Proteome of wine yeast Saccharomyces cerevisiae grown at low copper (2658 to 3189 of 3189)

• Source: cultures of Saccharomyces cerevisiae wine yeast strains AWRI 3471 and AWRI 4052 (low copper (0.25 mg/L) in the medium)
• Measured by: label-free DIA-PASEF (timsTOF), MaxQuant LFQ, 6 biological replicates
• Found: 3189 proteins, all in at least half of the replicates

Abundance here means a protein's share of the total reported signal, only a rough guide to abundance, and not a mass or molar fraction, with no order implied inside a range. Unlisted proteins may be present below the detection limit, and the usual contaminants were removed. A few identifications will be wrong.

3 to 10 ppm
• AAC1 ADP,ATP carrier protein 1
• AAD16 Putative aryl-alcohol dehydrogenase AAD16
• ABD1 mRNA cap guanine-N(7) methyltransferase
• ACF2 Glucan endo-1,3-beta-D-glucosidase 2
• AIM24 Altered inheritance of mitochondria protein 24, mitochondrial
• ALG12 Dol-P-Man:Man(7)GlcNAc(2)-PP-Dol alpha-1,6-mannosyltransferase
• ALG13 UDP-N-acetylglucosamine transferase subunit ALG13
• ALG2 Alpha-1,3/1,6-mannosyltransferase ALG2
• ANP1 Mannan polymerase II complex ANP1 subunit
• APM2 Adaptin medium chain homolog APM2
• APM3 AP-3 complex subunit mu
• ARP8 Actin-like protein ARP8
• ASH1 Transcriptional regulatory protein ASH1
• ATG13 Autophagy-related protein 13
• ATG19 Autophagy-related protein 19
• ATG26 Sterol 3-beta-glucosyltransferase
• ATG31 Autophagy-related protein 31
• ATG38 PtdIns3K complex I subunit atg38
• ATG7 Ubiquitin-like modifier-activating enzyme ATG7
• ATP10 Mitochondrial ATPase complex subunit ATP10
• AVO1 Target of rapamycin complex 2 subunit AVO1
• AVT1 Vacuolar amino acid transporter 1
• AZF1 Transcription factor AZF1
• BCH2 Protein BCH2
• BCS1 Mitochondrial chaperone BCS1
• BEM4 GTPase-GDP dissociation stimulator BEM4
• BET5 Trafficking protein particle complex subunit BET5
• BLI1 Biogenesis of lysosome-related organelles complex 1 subunit BLI1
• BLS1 Biogenesis of lysosome-related organelles complex 1 subunit BLS1
• BPT1 Bile pigment transporter 1
• BRR1 Pre-mRNA-splicing factor BRR1
• BRR2 Pre-mRNA-splicing helicase BRR2
• BSP1 F-actin capping regulator BSP1
• BUD23 18S rRNA (guanine(1575)-N(7))-methyltransferase
• BUD32 EKC/KEOPS complex subunit BUD32
• CBK1 Serine/threonine-protein kinase CBK1
• CCC2 Copper-transporting ATPase
• CDC25 Cell division control protein 25
• CDC40 Pre-mRNA-processing factor 17
• CDC9 DNA ligase 1
• CHS1 Chitin synthase 1
• CIP1 Cyclin-dependent kinase inhibitor CIP1
• CKA1 Casein kinase II subunit alpha
• CLP1 mRNA cleavage and polyadenylation factor CLP1
• CMR1 DNA damage-binding protein CMR1
• CNM67 Chaotic nuclear migration protein 67
• CNN1 Inner kinetochore subunit CNN1
• COG5 Conserved oligomeric Golgi complex subunit 5
• COQ11 MIOREX complex component 2
• COS9 Protein COS9
• COX23 Cytochrome c oxidase-assembly factor COX23, mitochondrial
• CTK3 CTD kinase subunit gamma
• CTO1 Cold tolerance protein 1
• DAD4 DASH complex subunit DAD4
• DAS1 F-box protein DAS1
• DBP1 ATP-dependent RNA helicase DBP1
• DET1 Broad-range acid phosphatase DET1
• DIM1 Dimethyladenosine transferase
• DML1 Protein DML1
• DPH6 Diphthine--ammonia ligase
• EAF5 Chromatin modification-related protein EAF5
• EAF7 Chromatin modification-related protein EAF7
• ECM22 Sterol regulatory element-binding protein ECM22
• ECM3 Protein ECM3
• ECT1 Ethanolamine-phosphate cytidylyltransferase
• EMP46 Protein EMP46
• ENT4 Epsin-4
• EPL1 Enhancer of polycomb-like protein 1
• ERG4 Delta(24(24(1)))-sterol reductase ERG4
• ERV29 ER-derived vesicles protein ERV29
• ERV41 ER-derived vesicles protein ERV41
• ESA1 Histone acetyltransferase ESA1
• EXO70 Exocyst complex component EXO70
• FAA2 Long-chain-fatty-acid--CoA ligase 2
• FAB1 1-phosphatidylinositol 3-phosphate 5-kinase FAB1
• FHL1 Pre-rRNA-processing protein FHL1
• FKH1 Fork head protein homolog 1
• FRE4 Ferric reductase transmembrane component 4
• FRM2 nitroreductase FRM2
• FSH2 Family of serine hydrolases 2
• FYV6 Protein FYV6
• FZF1 Zinc finger protein FZF1
• GCG1 Glutathione-specific gamma-glutamylcyclotransferase
• GCR1 Glycolytic genes transcriptional activator GCR1
• GEF1 Anion/proton exchange transporter GEF1
• GEP7 Genetic interactor of prohibitin 7, mitochondrial
• GET1 Golgi to ER traffic protein 1
• GNT1 Glucose N-acetyltransferase 1
• GPB2 Guanine nucleotide-binding protein subunit beta 2
• GUP1 Membrane-bound O-acyltransferase GUP1
• GYP1 GTPase-activating protein GYP1
• HAA1 Transcriptional activator HAA1
• HAC1 Transcriptional activator HAC1
• HAL5 Serine/threonine-protein kinase HAL5
• HAL9 Halotolerance protein 9
• HAP2 Transcriptional activator HAP2
• HAP3 Transcriptional activator HAP3
• HAP5 Transcriptional activator HAP5
• HCS1 DNA polymerase alpha-associated DNA helicase A
• HFI1 SAGA complex subunit HFI1
• HIF1 HAT1-interacting factor 1
• HIT1 Protein HIT1
• HOT1 High-osmolarity-induced transcription protein 1
• HRD3 ERAD-associated E3 ubiquitin-protein ligase component HRD3
• HRR25 Casein kinase I homolog HRR25
• HSH49 Protein HSH49
• HSP32/HSP33/SNO4 Probable glutathione-independent glyoxalase HSP32
• HSV2 SVP1-like protein 2
• HUL5 E3 ubiquitin-protein ligase HUL5
• IGO2 mRNA stability protein IGO2
• INA22 Inner membrane assembly complex subunit 22
• INO4 Protein INO4
• IPI1 Pre-rRNA-processing protein IPI1
• IPI3 Pre-rRNA-processing protein IPI3
• IST3 U2 snRNP component IST3
• IZH2 ADIPOR-like receptor IZH2
• JHD2 Histone demethylase JHD2
• KIC1 Serine/threonine-protein kinase KIC1
• KOG1 Target of rapamycin complex 1 subunit KOG1
• KXD1 Biogenesis of lysosome-related organelles complex 1 subunit KXD1
• LAM5 Membrane-anchored lipid-binding protein LAM5
• LNP1 Endoplasmic reticulum junction formation protein lunapark
• LOT6 NAD(P)H-dependent FMN reductase LOT6
• LRS4 Monopolin complex subunit LRS4
• LSO1 Protein LSO1
• LTO1 Protein LTO1
• MAD2 Mitotic spindle checkpoint component MAD2
• MAK11 Protein MAK11
• MAK3 N-alpha-acetyltransferase 30
• MCM2 DNA replication licensing factor MCM2
• MCM6 DNA replication licensing factor MCM6
• MCM7 DNA replication licensing factor MCM7
• MDL2 ATP-dependent permease MDL2, mitochondrial
• MDM12 Mitochondrial distribution and morphology protein 12
• MET18 DNA repair/transcription protein MET18/MMS19
• MGA2 Protein MGA2
• MGL2 Monoacylglycerol lipase
• MGR1 Mitochondrial inner membrane i-AAA protease supercomplex subunit MGR1
• MGS1 DNA-dependent ATPase MGS1
• MIC27 MICOS complex subunit MIC27
• MKS1 Negative regulator of RAS-cAMP pathway
• MLF3 Protein MLF3
• MMM1 Maintenance of mitochondrial morphology protein 1
• MMS1 E3 ubiquitin-protein ligase linker protein MMS1
• MMT2 Mitochondrial metal transporter 2
• MNL2 Putative endoplasmic reticulum mannosidase MNL2
• MON2 Protein MON2
• MOT1 TATA-binding protein-associated factor MOT1
• MRC1 Mediator of replication checkpoint protein 1
• MRE11 Double-strand break repair protein MRE11
• MRPL16 Large ribosomal subunit protein uL16m
• MRPL6 Large ribosomal subunit protein uL6m
• MRS6 Rab proteins geranylgeranyltransferase component A
• MRX12 MIOREX complex component 12
• MRX3 MIOREX complex component 3
• MSS1 tRNA modification GTPase MSS1, mitochondrial
• MSS11 Transcription activator MSS11
• MTF1 Mitochondrial transcription factor 1
• MTO1 Mitochondrial translation optimization protein 1
• MYO4 Myosin-4
• NAS2 Probable 26S proteasome regulatory subunit p27
• NCS2 Cytoplasmic tRNA 2-thiolation protein 2
• NDC80 Kinetochore protein NDC80
• NDE1 External NADH-ubiquinone oxidoreductase 1, mitochondrial
• NOB1 20S-pre-rRNA D-site endonuclease NOB1
• NQM1 Transaldolase NQM1
• NRG1 Transcriptional regulator NRG1
• NSE4 Non-structural maintenance of chromosome element 4
• NUP120 Nucleoporin NUP120
• NUP170 Nucleoporin NUP170
• NUP192 Nucleoporin NUP192
• NUP53 Nucleoporin NUP53
• NUP84 Nucleoporin NUP84
• NUS1 Dehydrodolichyl diphosphate synthase complex subunit NUS1
• NUT1 Mediator of RNA polymerase II transcription subunit 5
• NVJ1 Nucleus-vacuole junction protein 1
• OAF1 Oleate-activated transcription factor 1
• OCA5 Oxidant-induced cell-cycle arrest protein 5
• OCT1 Mitochondrial intermediate peptidase
• PAN3 PAN2-PAN3 deadenylation complex subunit PAN3
• PBN1 Protein PBN1
• PDE1 3',5'-cyclic-nucleotide phosphodiesterase 1
• PEP8 Carboxypeptidase Y-deficient protein 8
• PET191 Mitochondrial protein PET191
• PET8 Putative mitochondrial carrier protein PET8
• PFK26 6-phosphofructo-2-kinase 1
• PHO81 Phosphate system positive regulatory protein PHO81
• PHO87 Inorganic phosphate transporter PHO87
• PHO90 Low-affinity phosphate transporter PHO90
• PIN2 [PSI+] induction protein 2
• PMT5 Dolichyl-phosphate-mannose--protein mannosyltransferase 5
• POF1 Nicotinamide mononucleotide adenylyltransferase
• POL31 DNA polymerase delta small subunit
• POT1 3-ketoacyl-CoA thiolase, peroxisomal
• PRM4 Pheromone-regulated membrane protein 4
• PRP21 Pre-mRNA-splicing factor PRP21
• PSH1 RING finger protein PSH1
• PSP1 Protein PSP1
• PTP1 Tyrosine-protein phosphatase 1
• PTP3 Tyrosine-protein phosphatase 3
• PTR3 SPS-sensor component PTR3
• PWP2 Periodic tryptophan protein 2
• PXP1 2-hydroxyacyl-CoA lyase
• PXP2 Peroxisomal protein 2
• PYK2 Pyruvate kinase 2
• RAM2 Protein farnesyltransferase/geranylgeranyltransferase type-1 subunit alpha
• RCL1 rRNA processing protein RCL1
• RDH54 DNA repair and recombination protein RDH54
• RFM1 Repression factor of MSEs protein 1
• RIA1 Ribosome assembly protein 1
• RIB7 2,5-diamino-6-ribosylamino-4(3H)-pyrimidinone 5'-phosphate reductase
• RIM20 pH-response regulator protein palA/RIM20
• RIO2 Serine/threonine-protein kinase RIO2
• RKM4 Ribosomal lysine N-methyltransferase 4
• RMD9 RNA-binding protein RMD9, mitochondrial
• RML2 Large ribosomal subunit protein uL2m
• RNH70 RNA exonuclease 1
• RNT1 Ribonuclease 3
• ROM1 RHO1 GDP-GTP exchange protein 1
• ROT2 Glucosidase 2 subunit alpha
• ROX1 Repressor ROX1
• RPB7 DNA-directed RNA polymerase II subunit RPB7
• RPC31 DNA-directed RNA polymerase III subunit RPC7
• RPF1 Ribosome production factor 1
• RPH1 DNA damage-responsive transcriptional repressor RPH1
• RPR2 Ribonuclease P protein subunit RPR2
• RRP40 Exosome complex component RRP40
• RRP8 25S rRNA (adenine(645)-N(1))-methyltransferase
• RRP9 Ribosomal RNA-processing protein 9
• RSE1 Pre-mRNA-splicing factor RSE1
• RSM22 Ribosome assembly protein RSM22, mitochondrial
• RTC5 Restriction of telomere capping protein 5
• RTG3 Retrograde regulation protein 3
• RTT107 Regulator of Ty1 transposition protein 107
• SAF1 SCF-associated factor 1
• SAK1 SNF1-activating kinase 1
• SAP1 Protein SAP1
• SCS3 Acyl-coenzyme A diphosphatase SCS3
• SCW11 Probable family 17 glucosidase SCW11
• SCY1 Protein kinase-like protein SCY1
• SDH7 Succinate dehydrogenase assembly factor 3, mitochondrial
• SEC2 Rab guanine nucleotide exchange factor SEC2
• SEC8 Exocyst complex component SEC8
• SET3 SET domain-containing protein 3
• SET5 Histone-lysine N-methyltransferase SET5
• SGV1 Serine/threonine-protein kinase BUR1
• SIA1 Protein SIA1
• SIR4 Regulatory protein SIR4
• SKG3 Protein SKG3
• SKI7 Superkiller protein 7
• SKO1 CRE-binding bZIP protein SKO1
• SKY1 Serine/threonine-protein kinase SKY1
• SLM1 Phosphatidylinositol 4,5-bisphosphate-binding protein SLM1
• SLM5 Asparagine--tRNA ligase, mitochondrial
• SLN1 Osmosensing histidine protein kinase SLN1
• SLS1 Sigma-like sequence protein 1, mitochondrial
• SMB1 Small nuclear ribonucleoprotein-associated protein B
• SML1 Ribonucleotide reductase inhibitor protein SML1
• SMM1 tRNA-dihydrouridine(20) synthase [NAD(P)+]
• SNF12 Transcription regulatory protein SNF12
• SNF5 SWI/SNF chromatin-remodeling complex subunit SNF5
• SNF6 Transcription regulatory protein SNF6
• SNT2 E3 ubiquitin-protein ligase SNT2
• SNU23 23 kDa U4/U6.U5 small nuclear ribonucleoprotein component
• SOL4 6-phosphogluconolactonase 4
• SOM1 Protein SOM1, mitochondrial
• SPB4 ATP-dependent rRNA helicase SPB4
• SPC25 Kinetochore protein SPC25
• SPC72 Gamma tubulin complex adapter SPC72
• SPT2 Protein SPT2
• SPT8 SAGA complex subunit SPT8
• SRB8 Mediator of RNA polymerase II transcription subunit 12
• SSK1 Osmolarity two-component system protein SSK1
• SSK2 MAP kinase kinase kinase SSK2
• STE11 Serine/threonine-protein kinase STE11
• STR2 Cystathionine gamma-synthase
• STR3 Cystathionine beta-lyase
• STT4 Phosphatidylinositol 4-kinase STT4
• SWC4 SWR1-complex protein 4
• SWC5 SWR1-complex protein 5
• SWI4 Regulatory protein SWI4
• TAF2 Transcription initiation factor TFIID subunit 2
• TCB2 Tricalbin-2
• TEC1 Ty transcription activator TEC1
• TES1 Peroxisomal acyl-coenzyme A thioester hydrolase 1
• TFC3 Transcription factor tau 138 kDa subunit
• TFC4 Transcription factor tau 131 kDa subunit
• TGL1 Sterol esterase TGL1
• THI22 Thiamine biosynthesis protein THI22
• TIM17 Mitochondrial import inner membrane translocase subunit TIM17
• TIM21 Mitochondrial import inner membrane translocase subunit TIM21
• TKL2 Transketolase 2
• TLG1 t-SNARE affecting a late Golgi compartment protein 1
• TOP2 DNA topoisomerase 2
• TPK2 cAMP-dependent protein kinase type 2
• TPO1 Polyamine transporter 1
• TRA1 SAGA complex/NuA4 acetyltransferase complex subunit TRA1
• TRM3 tRNA (guanosine(18)-2'-O)-methyltransferase
• TRM9 tRNA (carboxymethyluridine(34)-5-O)-methyltransferase
• TRS120 Trafficking protein particle complex II-specific subunit 120
• TUL1 Transmembrane E3 ubiquitin-protein ligase 1
• TYE7 Transcription factor TYE7
• UAF30 Upstream activation factor subunit UAF30
• UBA4 Adenylyltransferase and sulfurtransferase UBA4
• UBC9 SUMO-conjugating enzyme UBC9
• UBP13 Ubiquitin carboxyl-terminal hydrolase 13
• UBP7 Ubiquitin carboxyl-terminal hydrolase 7
• UFE1 Syntaxin UFE1
• UGO1 Mitochondrial fusion and transport protein UGO1
• UNG1 Uracil-DNA glycosylase
• USA1 U1 SNP1-associating protein 1
• UTP23 rRNA-processing protein UTP23
• UTP25 U3 small nucleolar RNA-associated protein 25
• UTP30 Ribosome biogenesis protein UTP30
• UTR1 NAD(+) kinase
• UTR4 Enolase-phosphatase E1
• VID22 Vacuolar import and degradation protein 22
• VPS24 Vacuolar protein-sorting-associated protein 24
• VPS30 Vacuolar protein sorting-associated protein 30
• WHI4 Protein WHI4
• YBL029C-A UPF0768 protein YBL029C-A
• YBL055C Deoxyribonuclease Tat-D
• YBL086C Uncharacterized protein YBL086C
• YBR238C RNA-binding protein RMD9-like, mitochondrial
• YCR061W Uncharacterized membrane protein YCR061W
• YDL057W Putative uncharacterized protein YDL057W
• YDR109C D-ribulokinase YDR109C
• YDR415C Probable aminopeptidase YDR415C
• YGL041W-A Uncharacterized protein YGL041W-A, mitochondrial
• YGL117W Uncharacterized protein YGL117W
• YGR201C Putative elongation factor 1 gamma homolog
• YHC1 U1 small nuclear ribonucleoprotein C
• YHL042W Putative uncharacterized protein YHL042W
• YIL055C Uncharacterized protein YIL055C
• YIL161W Uncharacterized protein YIL161W
• YIP5 Protein YIP5
• YJL107C Uncharacterized protein YJL107C
• YKR070W Mitochondrial hydrolase YKR070W
• YKU80 ATP-dependent DNA helicase II subunit 2
• YLL032C KH domain-containing protein YLL032C
• YLR126C Putative glutamine amidotransferase YLR126C
• YLR149C Uncharacterized protein YLR149C
• YMR087W Probable ADP-ribose 1''-phosphate phosphatase YML087W
• YMR262W Uncharacterized deoxyribonuclease YMR262W
• YMR310C Putative methyltransferase YMR310C
• YNL011C Uncharacterized protein YNL011C
• YNR040W Uncharacterized protein YNR040W
• YOR012W Uncharacterized protein YOR012W
• YOR238W Uncharacterized protein YOR238W
• YPL067C Uncharacterized protein YPL067C
• YPP1 Cargo-transport protein YPP1
• YPR089W Dilute domain-containing protein YPR089W
• YSC84 Protein YSC84
• YSP3 Subtilisin-like protease 3
• YTA6 Probable 26S proteasome subunit YTA6
• YTA7 ATPase histone chaperone YTA7
• ZAP1 Zinc-responsive transcriptional regulator ZAP1

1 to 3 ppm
• AME1 Inner kinetochore subunit AME1
• ATG23 Autophagy-related protein 23
• BFA1 Mitotic check point protein BFA1
• BIM1 Protein BIM1
• BUL1 Ubiquitin ligase-binding protein BUL1
• BUL2 Ubiquitin ligase-binding protein BUL2
• CBP2 Cytochrome B pre-mRNA-processing protein 2
• CDC123 Translation initiation factor eIF2 assembly protein
• CDC14 Tyrosine-protein phosphatase CDC14
• CFT1 Protein CFT1
• CFT2 Cleavage factor two protein 2
• COQ4 Ubiquinone biosynthesis protein COQ4, mitochondrial
• CPR2 Peptidyl-prolyl cis-trans isomerase B
• CSM3 Chromosome segregation in meiosis protein 3
• CSN9 COP9 signalosome complex subunit 9
• CTK1 CTD kinase subunit alpha
• CWC2 Pre-mRNA-splicing factor CWC2
• CYK3 Cytokinesis protein 3
• DCC1 Sister chromatid cohesion protein DCC1
• DPP1 Diacylglycerol pyrophosphate phosphatase 1
• EDS1 Transcriptional regulatory protein EDS1
• EFM4 Protein-lysine N-methyltransferase EFM4
• EGH1 Ergosteryl-beta-glucosidase
• ERP5 Protein ERP5
• FBP26 Fructose-2,6-bisphosphatase
• FOB1 DNA replication fork-blocking protein FOB1
• FRT1 Protein HPH1
• GAA1 GPI transamidase component GAA1
• GAB1 GPI transamidase component GAB1
• GEM1 Mitochondrial Rho GTPase 1
• GRE1 Protein GRE1
• GRR1 SCF E3 ubiquitin ligase complex F-box protein GRR1
• GTO1 Glutathione S-transferase omega-like 1
• GTR1 GTP-binding protein GTR1
• GTR2 GTP-binding protein GTR2
• GUT2 Glycerol-3-phosphate dehydrogenase, mitochondrial
• GZF3 Protein GZF3
• HNT2 Bis(5'-adenosyl)-triphosphatase
• HPA3 D-amino-acid N-acetyltransferase HPA3
• IES6 Chromatin-remodeling complex subunit IES6
• IMO32 Probable alcohol acetyltransferase
• ISM1 Isoleucine--tRNA ligase, mitochondrial
• IZH1 ADIPOR-like receptor IZH1
• JJJ1 J protein JJJ1
• JLP1 Alpha-ketoglutarate-dependent sulfonate dioxygenase
• LAS21 GPI ethanolamine phosphate transferase 2
• LRE1 Laminarase-resistance protein LRE1
• LTE1 Guanine nucleotide exchange factor LTE1
• MAK10 N-alpha-acetyltransferase 35, NatC auxiliary subunit
• MAK31 N-alpha-acetyltransferase 38, NatC auxiliary subunit
• MET28 Transcriptional activator of sulfur metabolism MET28
• MET30 F-box protein MET30
• MGA1 Protein MGA1
• MIG1 Regulatory protein MIG1
• MNS1 Endoplasmic reticulum mannosyl-oligosaccharide 1,2-alpha-mannosidase
• MPS2 Monopolar spindle protein 2
• MSH6 DNA mismatch repair protein MSH6
• MST1 Threonine--tRNA ligase, mitochondrial
• MUD2 Splicing factor MUD2
• NAM8 Protein NAM8
• NPP1 Ectonucleotide pyrophosphatase/phosphodiesterase 1
• NSG1 Protein NSG1
• NUD1 Protein NUD1
• OYE3 NADPH dehydrogenase 3
• PDC6 Pyruvate decarboxylase isozyme 3
• PIP2 Peroxisome proliferation transcriptional regulator
• PMT6 Dolichyl-phosphate-mannose--protein mannosyltransferase 6
• POL3 DNA polymerase delta catalytic subunit
• POP1 Ribonucleases P/MRP protein subunit POP1
• PRK1 Actin-regulating kinase PRK1
• PSY4 Serine/threonine-protein phosphatase 4 regulatory subunit 2
• PTC4 Protein phosphatase 2C homolog 4
• PUF2 mRNA-binding protein PUF2
• PUN1 Protein PUN1
• RAD50 DNA repair protein RAD50
• RAX1 Bud site selection protein RAX1
• RIM101 pH-response transcription factor pacC/RIM101
• RIM4 Meiotic activator RIM4
• RIO1 Serine/threonine-protein kinase RIO1
• RKM1 Ribosomal lysine N-methyltransferase 1
• RKM2 Ribosomal lysine N-methyltransferase 2
• RNH203 Ribonuclease H2 subunit C
• ROM2 RHO1 GDP-GTP exchange protein 2
• RRT2 Diphthine methyltransferase
• RSF2 Respiration factor 2
• SAC3 Nuclear mRNA export protein SAC3
• SCM4 Protein SCM4
• SIZ1 E3 SUMO-protein ligase SIZ1
• SLT2 Mitogen-activated protein kinase SLT2/MPK1
• SMC2 Structural maintenance of chromosomes protein 2
• SMF3 Iron transporter SMF3
• SUA5 Threonylcarbamoyl-AMP synthase
• SUN4 Probable secreted beta-glucosidase SUN4
• SWC7 SWR1-complex protein 7
• SWI1 SWI/SNF chromatin-remodeling complex subunit SWI1
• SWP82 SWI/SNF global transcription activator complex subunit SWP82
• TFB2 General transcription and DNA repair factor IIH subunit TFB2
• TIP20 Protein transport protein TIP20
• TIR4 Cell wall protein TIR4
• TRM5 tRNA (guanine(37)-N(1))-methyltransferase
• TRS130 Trafficking protein particle complex II-specific subunit 130
• TY4B-H/TY4B-J Transposon Ty4-H Gag-Pol polyprotein
• TYR1 Prephenate dehydrogenase [NADP(+)]
• UFD4 Ubiquitin fusion degradation protein 4
• VID28 GID complex subunit 5
• VPS25 Vacuolar protein-sorting-associated protein 25
• VPS36 Vacuolar protein-sorting-associated protein 36
• VPS8 Vacuolar protein sorting-associated protein 8
• VSB1 Vacuolar basic amino acid transporter VSB1
• YDL177C IMPACT family member YDL177C
• YMR114C Abasic site processing protein YMR114C
• YMR130W Uncharacterized protein YMR130W
• YPL191C Ubiquitin carboxyl-terminal hydrolase MIY1
• YPT10 GTP-binding protein YPT10
• YSH1 Endoribonuclease YSH1
• YVH1 Tyrosine-protein phosphatase YVH1
• ZTA1 Probable quinone oxidoreductase

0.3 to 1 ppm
• AAP1 Alanine/arginine aminopeptidase
• APS1 AP-1 complex subunit sigma-1
• CAF40 Protein CAF40
• COS5/COS4/COS3/… Protein COS5
• DBF2 Cell cycle protein kinase DBF2
• ELO1 Fatty acid elongase 1
• ERR3/ERR2/ERR1 Enolase-related protein 3
• GCN2 eIF-2-alpha kinase GCN2
• IRC21 Increased recombination centers protein 21
• ISY1 Pre-mRNA-splicing factor ISY1
• LDB17 Protein LDB17
• LPL1 Lipid droplet phospholipase 1
• LRG1 Rho-GTPase-activating protein LRG1
• MCP2 ABC1 family protein MCP2
• MDS3 Negative regulator of sporulation MDS3
• MED1 Mediator of RNA polymerase II transcription subunit 1
• MOD5 tRNA dimethylallyltransferase
• MTC4 Maintenance of telomere capping protein 4
• NNF2 Protein NNF2
• PRP46 Pre-mRNA-splicing factor PRP46
• RAD33 DNA repair protein RAD33
• RAM1 Protein farnesyltransferase subunit beta
• REP1 Partitioning protein REP1
• RER2 Dehydrodolichyl diphosphate synthase complex subunit RER2
• SEN1 Helicase SEN1
• SIN4 Mediator of RNA polymerase II transcription subunit 16
• SKT5 Chitin synthase regulator SKT5
• SLH1 RQC trigger complex helicase SLH1
• SNU114 Pre-mRNA-splicing factor SNU114
• SNU66 66 kDa U4/U6.U5 small nuclear ribonucleoprotein component
• SPO7 Sporulation-specific protein SPO7
• UTP6 U3 small nucleolar RNA-associated protein 6
• VAM6 Vacuolar morphogenesis protein 6
• VAR1 Small ribosomal subunit protein uS3m
• YAP1801 Clathrin coat assembly protein AP180A
• YDL157C Uncharacterized protein YDL157C, mitochondrial
• YGL140C Uncharacterized membrane protein YGL140C
• YMR209C Uncharacterized protein YMR209C
• YOR338W SWIRM domain-containing protein YOR338W
• YPL108W Uncharacterized protein YPL108W

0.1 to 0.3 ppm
• BNA2 Indoleamine 2,3-dioxygenase
• CHS3 Chitin synthase 3
• EMW1 Essential for maintenance of the cell wall protein 1
• GIN4 Serine/threonine-protein kinase GIN4
• LAG2 Cullin-associated NEDD8-dissociated protein 1 homolog
• LOA1 Lysophosphatidic acid:oleoyl-CoA acyltransferase 1
• MTG2 GTPase MTG2, mitochondrial
• OKP1 Inner kinetochore subunit OKP1
• RAX2 Bud site selection protein RAX2
• ROG1 Putative lipase ROG1
• TRL1 tRNA ligase

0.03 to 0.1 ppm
• PLM2 Protein PLM2
• YPL109C ABC1 family protein YPL109C, mitochondrial

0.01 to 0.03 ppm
• CAF130 Protein CAF130
• FDH1 Formate dehydrogenase 1

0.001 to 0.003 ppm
• NIP100 Protein NIP100

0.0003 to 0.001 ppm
• IDP2 Isocitrate dehydrogenase [NADP] cytoplasmic
• TMS1 Membrane protein TMS1